# Candida albicans SPT5 (Transcription elongation factor SPT5) [Q5ALX3]

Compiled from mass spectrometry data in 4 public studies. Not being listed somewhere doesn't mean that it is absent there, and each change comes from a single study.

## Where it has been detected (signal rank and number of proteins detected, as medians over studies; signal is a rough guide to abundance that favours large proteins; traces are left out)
cultured cells: #680 of 3600 (3 studies, 150 to 820)
bone marrow-derived macrophages (Mus musculus with Candida albicans): #3400 of 9300 (1 study)

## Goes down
YNB-NAG vs YNB minimal medium — Candida albicans SC5314 cells — 1.7-fold (n=4)